Title: 1,2-Propanediol

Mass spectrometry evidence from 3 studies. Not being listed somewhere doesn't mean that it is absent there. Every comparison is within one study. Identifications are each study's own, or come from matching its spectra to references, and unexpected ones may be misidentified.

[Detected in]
- biceps femoris muscle (Canis lupus familiaris) — 1 study
- long digital extensor muscle (Canis lupus familiaris) — 1 study
- scalp (Homo sapiens) — 1 study

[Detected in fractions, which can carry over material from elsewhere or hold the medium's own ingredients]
- HL-1 cells, culture medium (Mus musculus) — 1 study

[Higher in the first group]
- culture medium of HL-1 atrial cardiomyocyte cells transduced with MuRF1 shRNA adenovirus | 6 h stretch vs no stretch, MuRF1 shRNA | 2.4× (n=6)